## Rnf14 (E3 ubiquitin-protein ligase RNF14) in Mus musculus

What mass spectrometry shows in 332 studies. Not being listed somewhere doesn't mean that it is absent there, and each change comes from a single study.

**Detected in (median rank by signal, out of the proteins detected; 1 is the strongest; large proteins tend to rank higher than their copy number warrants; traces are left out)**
• peripheral nerve; #760 of 2900 (1 study)
• hippocampal neurons; #1500 of 7300 (2 studies, 1400 to 1500)
• midbrain; #1300 of 5100 (1 study)
• prefrontal cortex; #1400 of 5600 (4 studies, 1100 to 2300)
• ventral tegmental area; #1100 of 3200 (1 study)
• lens fiber cells; #950 of 2300 (1 study)
• dorsal root ganglion; #1800 of 7900 (3 studies, 1500 to 2100)
• full-grown oocytes; #1300 of 3800 (2 studies, 830 to 1700)
• mini-oocytes; #1600 of 6000 (1 study)
• primary neurons; #2000 of 9200 (1 study)
• hypothalamus; #1700 of 6200 (6 studies, 480 to 2100)
• nucleus accumbens; #1600 of 5400 (1 study)
• thalamus; #2100 of 8800 (1 study)
• podocytes; #2000 of 7400 (1 study)
• reticulocytes; #1200 of 2700 (1 study)
• granulosa cells; #1400 of 3200 (1 study)
• brainstem; #1800 of 5000 (2 studies, 1200 to 2400)
• cortex; #1900 of 5400 (2 studies, 1700 to 2100)
• olfactory bulb; #1800 of 4800 (2 studies, 1600 to 2000)
• corpus callosum; #1900 of 5100 (2 studies, 1600 to 2200)
• brain; #2000 of 5200 (40 studies, middle half 1400 to 2400)
• cultured hippocampal neurons; #1800 of 4400 (1 study)
• cerebral cortex; #1900 of 5000 (13 studies, middle half 1700 to 2200)
• hippocampus; #1800 of 4400 (38 studies, middle half 1500 to 2000)
• late 2-cell embryo; #2000 of 5200 (2 studies, 1700 to 2400)
• striatum; #2200 of 6100 (6 studies, 1400 to 3100)
• spinal cord; #1600 of 3400 (4 studies, 1500 to 2400)
• MII oocytes; #2100 of 5200 (2 studies, 2000 to 2200)
• sciatic nerve; #2200 of 5500 (6 studies, 1300 to 3300)
• retina; #2000 of 4800 (7 studies, 1400 to 2600)
• cortico-hippocampal neurons; #1800 of 3800 (1 study)
• cerebellum; #2400 of 6300 (6 studies, 2200 to 4300)
• late 1-cell embryo; #2200 of 5200 (2 studies, 1900 to 2500)
• oocytes; #1900 of 3900 (3 studies, 1400 to 3400)
• nucleus pulposus; #2000 of 4300 (1 study)
• spinal cord macrophages; #2800 of 8400 (1 study)
• hippocampal CA pyramidal cell layer; #1900 of 3800 (1 study)
• oocytes and preimplantation embryos; #1600 of 2600 (1 study)
• astrocytes; #2600 of 6800 (2 studies, 2000 to 3200)
• pancreatic islets; #2800 of 7200 (4 studies, 1700 to 3500)
• muscle; #2000 of 3500 (1 study)
• diaphragm; #2700 of 6100 (1 study)
• forebrain excitatory neurons; #2300 of 4700 (1 study)
• skin fibroblasts; #2500 of 5400 (1 study)
• gonadal adipose tissue; #2800 of 6400 (1 study)
• tibialis anterior muscle; #1900 of 3000 (1 study)
• cortical neurons (Mus musculus with West Nile virus); #2400 of 4800 (1 study)
• gastric epithelial cells; #2300 of 4400 (1 study)
• C2C12 cells; #3000 of 7200 (1 study)
• neural retina; #2900 of 6200 (2 studies, 2600 to 3200)
• cortical neurons; #2700 of 5500 (7 studies, 1200 to 3400)
• forebrain; #3300 of 7600 (1 study)
• skeletal muscle; #2800 of 5600 (4 studies, 2300 to 4100)
• heart left ventricle; #2700 of 5000 (3 studies, 2400 to 2700)
• muscle stem cells; #3200 of 6900 (1 study)
• dentate gyrus granule cell layer; #2300 of 3700 (1 study)
• lung adenocarcinoma cells; #2900 of 5500 (1 study)
• γδT17 cells; #3100 of 6100 (1 study)
• Neuro-2a cells; #3300 of 7200 (2 studies, 3100 to 3600)
• epididymal white adipose tissue; #3200 of 6700 (2 studies, 2100 to 4400)
• soleus muscle; #2800 of 4900 (4 studies, 2700 to 3300)
• subcutaneous white adipose tissue; #3100 of 6100 (3 studies, 2800 to 4900)
• cortical astrocytes; #3300 of 6500 (1 study)
• B cells; #3500 of 7200 (2 studies, 2200 to 4800)
• heart; #2900 of 4900 (11 studies, middle half 2600 to 3400)
• left ventricle; #2900 of 5000 (2 studies, 2700 to 3100)
• quadriceps muscle; #2900 of 4700 (2 studies, 2700 to 3000)
• testis; #3900 of 8400 (3 studies, 3600 to 4900)
• liver; #3200 of 5900 (40 studies, middle half 2700 to 3600)
• cortical cultures (Mus musculus with Human alphaherpesvirus 1); #2700 of 4100 (1 study)
• iKras PDAC cells; #3000 of 5100 (1 study)
• morula; #2800 of 4300 (2 studies, 2200 to 3400)
• MIN6 cells; #3200 of 5600 (2 studies, 2000 to 4400)
• kidney; #3300 of 5900 (12 studies, middle half 2800 to 4000)
• cortical cultures; #2800 of 4200 (1 study)
• lung fibroblasts; #3700 of 7100 (1 study)
• right ventricle; #3000 of 4900 (2 studies, 2800 to 3300)
• glomeruli; #4400 of 9700 (1 study)
• left atrium; #3200 of 5300 (2 studies, 3100 to 3300)
• embryonic cerebral cortex; #3500 of 6200 (2 studies, 3400 to 3600)
• embryonic fibroblasts; #3700 of 6800 (6 studies, 3000 to 5100)
• adipose tissue; #3600 of 6500 (1 study)
• natural killer cells; #3000 of 4600 (1 study)
• Th2 cells; #3800 of 7200 (2 studies)
• small intestine; #3200 of 5200 (1 study)
• bone marrow-derived macrophages; #3800 of 7000 (4 studies, 3300 to 5300)
• right atrium; #3400 of 5500 (2 studies, 3300 to 3500)
• kidney tubules; #3700 of 6600 (1 study)
• microglia; #3600 of 6300 (5 studies, 2200 to 4800)
• calvarial osteoblasts; #3200 of 4800 (1 study)
• NSC-34 cells; #3700 of 6300 (1 study)
• colon epithelial cells; #4000 of 7300 (2 studies, 3600 to 4400)
• aorta; #3300 of 4800 (1 study)
• tenocytes; #3700 of 6200 (1 study)
• thoracic aorta; #4300 of 7900 (1 study)
• pancreas; #4300 of 7900 (1 study)
• CD4+ T cells; #4100 of 7200 (4 studies, 2700 to 5300)
• brain endothelial cells; #4200 of 7200 (1 study)
• subcutaneous adipose tissue; #4600 of 8700 (1 study)
• B16 cells; #3700 of 5600 (1 study)
• IMG microglial cells; #4400 of 7700 (2 studies, 4000 to 4700)
• B16-F10 cells; #4300 of 7400 (1 study)
• spinal cord stem cell cultures; #4400 of 7700 (1 study)
• CD8+ T cells; #4400 of 7700 (5 studies, 4200 to 4700)
• Hepa 1-6 cells; #4500 of 7800 (1 study)
• cardiac outflow tract; #4000 of 6200 (1 study)
• ML-1 cells; #4300 of 7000 (1 study)
• visceral adipose tissue; #4800 of 8700 (1 study)
• stomach; #4500 of 7700 (3 studies, 3500 to 5100)
• lung; #4600 of 8200 (6 studies, 4200 to 5800)
• NIH-3T3 cells; #4200 of 6800 (1 study)
• gonadal white adipocytes; #4500 of 7600 (1 study)
• T cells; #4300 of 6800 (2 studies, 4000 to 4600)
• BV-2 cells; #4700 of 8100 (1 study)
• embryo head; #4500 of 7400 (1 study)
• intestine; #4700 of 7800 (2 studies, 4600 to 4800)
• brown adipose tissue; #4300 of 6600 (2 studies, 3400 to 5200)
• MutuDC cells; #4300 of 6400 (1 study)
• mast cells; #4400 of 6600 (1 study)
• anterior presomitic mesoderm; #4700 of 7500 (1 study)
• spleen; #4800 of 7900 (6 studies, 3600 to 5800)
• posterior presomitic mesoderm; #4700 of 7400 (1 study)
• bone marrow; #4700 of 7600 (2 studies, 4200 to 5300)
• somites; #4700 of 7500 (1 study)
• large intestine; #4600 of 7300 (1 study)
• colon; #5100 of 8800 (3 studies, 5000 to 5800)
• ovary; #4900 of 7900 (1 study)
• neural progenitor cells; #4400 of 6300 (1 study)
• hippocampal graft (Homo sapiens with Mus musculus); #4800 of 7600 (1 study)
• cytotoxic T cells; #4500 of 6600 (1 study)
• peritoneal macrophages; #4700 of 6800 (1 study)
• embryonic stem cells; #4900 of 7200 (1 study)
• cultured microglia; #4800 of 7000 (1 study)
• kidney glomerulus; #5400 of 8800 (1 study)
• fibroblasts; #5300 of 7900 (1 study)

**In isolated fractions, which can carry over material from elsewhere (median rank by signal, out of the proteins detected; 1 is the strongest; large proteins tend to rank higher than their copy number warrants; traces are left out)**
• hippocampus, cytosol; #660 of 7800 (1 study)
• cerebral cortex, cytosol; #680 of 8200 (1 study)
• brain, pericentric heterochromatin; #550 of 2800 (1 study)
• brain, nucleus; #680 of 3100 (1 study)
• cortical neuron neurites, neurites; #1100 of 4500 (1 study)
• cortical neuron soma, soma; #1300 of 5800 (1 study)
• hippocampus, synaptosomes; #1400 of 5600 (2 studies, 910 to 1800)
• cerebral cortex, synaptosomes; #1700 of 8100 (1 study)

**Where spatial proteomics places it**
• cytoplasm; liver

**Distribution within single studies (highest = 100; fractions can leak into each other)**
• brain 100, liver 62, kidney 25
• MII oocytes 100, late 2-cell embryo 92, late 1-cell embryo 86, 4-cell embryo 73, down to blastocyst 22
• brain 100, liver 46, kidney 44
• brain 100, small intestine 32, gonadal adipose tissue 29, kidney 26, down to large intestine 15
• dorsal spinal cord 100, dorsal root ganglion 79, sciatic nerve 72, paw skin 17

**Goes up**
• day 3 vs day 0 of reprogramming, CYLD-deficient, in mouse embryonic fibroblasts and early iPSC colonies during reprogramming with Yamanaka factors: 2.3x (n=3)
• 48 h of epiblast-like cell induction vs untreated, in mouse embryonic stem cells (E14TG2a) differentiated towards epiblast-like cells: 1.6x (n=4)
• Ctu1 knockout vs control, both with 50 nM rapamycin, in mouse EPP2 pancreatic cancer cells with doxycycline-induced Cas9: 1.6x (n=5)
• Elp3 knockout vs control, both with 50 nM rapamycin, in mouse EPP2 pancreatic cancer cells with doxycycline-induced Cas9: 1.6x (n=5)
• 50 nM rapamycin (40 h) vs DMSO in Ctu1 knockout cells, in mouse EPP2 pancreatic cancer cells with doxycycline-induced Cas9: 1.7x (n=5)
• 50 nM rapamycin (40 h) vs DMSO in Elp3 knockout cells, in mouse EPP2 pancreatic cancer cells with doxycycline-induced Cas9: 1.6x (n=5)
• transfected Kdo2-lipid A (1 ng/mL, 24 h) vs untreated, in immortalized bone-marrow-derived macrophages from mice: 3.6x (n=3)
• high-fat diet-induced obesity vs chow-fed control, in inguinal white adipose tissue of adult male C57BL/6J mice: 2.5x (n=5)
• ethanol vs untreated, in Bbs4 knockout cells, in mouse kidney medullary (KM) cells: quantified only in Bbs4 KO EtOH (n=3)
• poly(I:C) (10 µg/ml, 24 h) vs untrained, in macrophages differentiated in culture from mouse Hoxb8 progenitors with M-CSF: 1.7x (n=4)
• tirapazamine-resistant subline (kept in 5 µM tirapazamine) vs parental line, in mouse MH22a hepatoma cells: 1.5x (n=3)
• E15.5 vs E14, in neocortex lysate of CD-1 mice: 1.7x (n=3)
• postnatal day 15 vs day 10, in oocytes isolated from mouse ovaries: 7.3x (n=6)
• zygotene vs leptotene spermatocytes, in sorted male germ cells from mouse testis: 1.7x (n=3)

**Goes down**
• activated vs naive, in primary B cells from mouse lymph nodes: 8.8x (n=3)
• anti-CD40 + IL-4 (40 h) vs naive, in B cells purified from lymph nodes of adult C57BL/6 mice: 1.6x (n=3)
• anti-IgM + IL-4 (40 h) vs naive, in B cells purified from lymph nodes of adult C57BL/6 mice: 1.8x (n=3)
• DSS colitis day 80 vs healthy, in decellularized extracellular matrix of colon from mice: 1.8x (n=5)
• wild-type C. rodentium-attached cells (6 dpi) vs uninfected, in EpCAM+ colonic epithelial cells sorted from distal colon of C57BL/6 mice: 1.7x (n=3)
• CRM12 C. rodentium-attached cells (6 dpi) vs uninfected, in EpCAM+ colonic epithelial cells sorted from distal colon of C57BL/6 mice: 1.8x (n=3)
• CYLD-deficient vs wild-type, day 4 of reprogramming, in mouse embryonic fibroblasts and early iPSC colonies during reprogramming with Yamanaka factors: 2.2x (n=3)
• 4 weeks high-fat diet then 4 weeks chow vs 8 weeks regular chow, in epididymal visceral white adipose tissue of mice: 2.5x (n=5)
• wild-type Citrobacter rodentium infection vs uninfected, in intestinal epithelial cells isolated from the colon of mice: 1.3x (n=2)
• hepatocyte Tsc1 knockout with RagA GTP vs wild type, in livers of adult female mice after 24 h fasting: 1.7x (n=4)
• 4F mini-oocytes (day 21) vs in vivo fully grown oocytes, in oocyte-like cells (mini-oocytes) induced in culture from mouse embryonic stem cells vs fully grown oocytes collected from ovaries of mice: 2.4x (n=3)
• 8F mini-oocytes (day 21) vs in vivo fully grown oocytes, in oocyte-like cells (mini-oocytes) induced in culture from mouse embryonic stem cells vs fully grown oocytes collected from ovaries of mice: 2.7x (n=3)
• Ube2h conditional knockout (Vav1-Cre) vs wild type, in sorted blood reticulocytes of mice: 1.3x (n=3)
• Maea conditional knockout (Vav1-Cre) vs wild type, in sorted blood reticulocytes of mice: 1.3x (n=2)

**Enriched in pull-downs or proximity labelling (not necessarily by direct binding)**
• Advillin-Cre TurboID vs Cre-negative control, both given biotin water, in streptavidin pull-downs from L3-L5 dorsal root ganglia of adult mice fed biotin water: quantified only in TurboID neurons (n=8)
• APEX2 labeling vs APEX2-negative control, in streptavidin pull-downs from medial forebrain bundle of adult mice with APEX2 expressed in dopaminergic neurons: quantified only in MFB APEX2 (n=4)
• R3 peptide pull-down vs A3 control peptide pull-down, in pull-downs with biotinylated peptides from sciatic nerve axoplasm of mice: quantified only in R3 peptide (n=3)
• R4 peptide pull-down vs N4 control peptide pull-down, in pull-downs with biotinylated peptides from sciatic nerve axoplasm of mice: 14x (n=3)
• Anxa1-Cre APEX2 pull-down vs Cre-negative control, Lrrk2 G2019S vehicle, in streptavidin pull-downs of APEX2-biotinylated proteins from the substantia nigra pars compacta of adult mice with Anxa1-Cre-targeted dopamine neurons: 8.1x (n=3)
• APEX2 labeling vs APEX2-negative control, in streptavidin pull-downs from ventral midbrain of adult mice with APEX2 expressed in dopaminergic neurons: quantified only in VM APEX2 (n=4)

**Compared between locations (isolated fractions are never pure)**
• brain capillary fraction vs whole brain lysate, in Mus musculus: 4.7x lower (n=4)
• isolated brain endothelial cells vs full brain tissue, in Mus musculus: 6.1x lower (n=4)
• kidney vs brain, in Mus musculus: 4.1x lower (n=2)
• kidney vs brain, in Mus musculus: 2.3x lower (n=2)
• left atrium vs left ventricle, in heart tissue of mice: 2.4x higher (n=3)
• liver vs brain, in Mus musculus: 1.6x lower (n=2)
• liver vs brain, in Mus musculus: 2.2x lower (n=2)
• lung vs liver, ZT7, in Mus musculus nuclear extract: 6.1x lower (n=3)
• lung vs liver, ZT10, in Mus musculus nuclear extract: 2.3x lower (n=3)
• nucleus vs cytosol, in mouse neural stem cells: quantified only in cytosol (n=4)

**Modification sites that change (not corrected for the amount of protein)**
• Y39 phosphotyrosine (Q9JI90): Fgfr2 lacking exon 18 vs full-length Fgfr2, in mouse NMuMG mammary epithelial cells stably expressing the indicated construct: quantified only in Fgfr2-dE18 (n=3)